Title: Bos taurus SF3B3, Splicing factor 3B subunit 3

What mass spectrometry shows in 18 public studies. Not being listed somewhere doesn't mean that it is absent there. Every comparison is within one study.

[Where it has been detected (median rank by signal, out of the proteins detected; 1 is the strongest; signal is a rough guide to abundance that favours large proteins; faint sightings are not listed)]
peripheral blood lymphocytes | rank 120 of 1900 (1 study)
MDBK cells | rank 360 of 3100 (1 study)
MDBK cells (Bos taurus with Caprine alphaherpesvirus 1) | rank 360 of 3100 (1 study)
testis | rank 520 of 4400 (1 study)
arcuate nucleus | rank 560 of 4300 (1 study)
milk somatic cells | rank 350 of 1500 (1 study)
rumen epithelium | rank 520 of 3000 (1 study)
anterior pituitary | rank 700 of 3800 (1 study)
corpus luteum | rank 550 of 1700 (1 study)
cumulus cells | rank 640 of 2100 (1 study)
blastocyst | rank 660 of 2200 (2 studies, 430 to 900)
granulosa cells | rank 950 of 4100 (1 study)
kidney | rank 1100 of 5200 (1 study)
endometrial epithelial cells | rank 660 of 1700 (1 study)
myoblasts | rank 1400 of 4800 (1 study)
submandibular gland | rank 1300 of 3100 (1 study)
soft palate epithelial cells (Bos taurus with Foot-and-mouth disease virus) | rank 1700 of 2400 (1 study)

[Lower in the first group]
estrous cycle day 8-12 vs day 5-7 — corpus luteum of German Fleckvieh dairy cows — 4.9x (n=8)
conventional differentiation medium vs undifferentiated myoblasts in myoblast medium — primary bovine myoblast lines derived from skeletal muscle and expanded in culture — 1.4x (n=2)

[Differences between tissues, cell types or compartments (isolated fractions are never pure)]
endometrium vs oviduct — Bos taurus decellularized extracellular matrix — 1.6x higher (n=10)